VIT_08s0058g00870 (Protein LURP-one-related 15), Vitis vinifera [F6GXZ2]

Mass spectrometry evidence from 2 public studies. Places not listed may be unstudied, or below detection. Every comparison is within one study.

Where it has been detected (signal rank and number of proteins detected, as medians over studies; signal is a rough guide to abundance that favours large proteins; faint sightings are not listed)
  berry skin	no. 340 of 940 (1 study)
  berry skin (Vitis vinifera with Vitis berlandieri with Vitis riparia)	no. 460 of 1000 (1 study)

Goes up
  veraison vs pre-veraison [berry mesocarp of Niagara Rosada grapevine]: 2.7× (n=3)
  post-veraison vs pre-veraison [berry mesocarp of Niagara Rosada grapevine]: 3.5× (n=3)